**Tbc1d1 TBC1 domain family member 1 in Rattus norvegicus**

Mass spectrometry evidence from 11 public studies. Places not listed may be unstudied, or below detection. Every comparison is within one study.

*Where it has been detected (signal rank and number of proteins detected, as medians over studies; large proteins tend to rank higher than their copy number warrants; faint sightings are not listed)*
INS-1E cells [no. 2500 of 10000 (1 study)]
NR8383 cells [no. 2200 of 6000 (1 study)]
spermatocytes [no. 2100 of 4300 (1 study)]
spermatids [no. 2700 of 4200 (1 study)]
heart primordium [no. 4000 of 7200 (1 study)]
hippocampus [no. 4800 of 8900 (2 studies, 4500 to 5200)]
kidney [no. 4600 of 7600 (2 studies, 3600 to 5500)]
spinal cord [no. 4600 of 6900 (2 studies, 4400 to 4700)]
primitive heart tube [no. 4800 of 7100 (1 study)]

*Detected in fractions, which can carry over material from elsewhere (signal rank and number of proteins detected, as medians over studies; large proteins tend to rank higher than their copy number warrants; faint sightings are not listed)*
INS-1E cells, cytoplasm [no. 1100 of 6800 (1 study)]

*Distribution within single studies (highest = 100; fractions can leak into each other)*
fractions of INS-1E cells: cytoplasm 100, whole 26, nucleus 4, membranes 3

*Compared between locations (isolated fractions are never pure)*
cytoplasm vs total lysate — Rattus norvegicus INS-1E cells — 2.8-fold higher (n=3)
membrane fraction vs total lysate — Rattus norvegicus INS-1E cells — 10-fold lower (n=3)
nucleus vs total lysate — Rattus norvegicus INS-1E cells — 7.1-fold lower (n=3)

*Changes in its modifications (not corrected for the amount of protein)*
S231 phosphorylation (D4AC16): aripiprazole vs untreated — differentiated rat L6 myotubes — 1.7-fold higher (n=4)
S231 phosphorylation (D4AC16): hyperosmotic stress vs untreated — differentiated rat L6 myotubes — 1.8-fold higher (n=3)
S621 phosphorylation (D4AC16): DNP vs untreated — differentiated rat L6 myotubes — 2.9-fold lower (n=4)
S621 phosphorylation (D4AC16): aripiprazole vs untreated — differentiated rat L6 myotubes — 3.1-fold lower (n=4)
S621 phosphorylation (D4AC16): AICAR and A-769662 vs untreated — differentiated rat L6 myotubes — 3.1-fold lower (n=3)
S623 phosphorylation (D4AC16): hyperosmotic stress vs untreated — differentiated rat L6 myotubes — 2.3-fold lower (n=3)
S662 phosphorylation (D4AC16): aripiprazole vs untreated — differentiated rat L6 myotubes — 1.8-fold higher (n=4)
S699 phosphorylation (D4AC16): thapsigargin vs untreated — differentiated rat L6 myotubes — 4.4-fold higher (n=4)
S699 phosphorylation (D4AC16): hyperosmotic stress vs untreated — differentiated rat L6 myotubes — 2.4-fold higher (n=3)
S702 phosphorylation (D4AC16): hyperosmotic stress vs untreated — differentiated rat L6 myotubes — 1.6-fold higher (n=3)